Title: Vitis vinifera Phosphoserine aminotransferase (VIT_00s2579g00010)

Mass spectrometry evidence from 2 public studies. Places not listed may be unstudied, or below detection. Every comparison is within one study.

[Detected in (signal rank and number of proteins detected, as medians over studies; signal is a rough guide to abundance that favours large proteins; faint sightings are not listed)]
* berry mesocarp: rank 320 of 1400 (1 study)
* young leaf (Vitis vinifera with Grapevine red blotch virus): rank 700 of 2400 (1 study)
* leaf: rank 800 of 2900 (1 study)
* leaf (Vitis vinifera with Grapevine red blotch virus): rank 830 of 3000 (1 study)
* leaf petiole (Vitis vinifera with Grapevine red blotch virus): rank 1000 of 4000 (1 study)
* young leaf: rank 810 of 2400 (1 study)
* leaf petiole: rank 1300 of 3900 (1 study)

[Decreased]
* berry mesocarp of Niagara Rosada grapevine | post-veraison vs pre-veraison | 1.6-fold (n=3)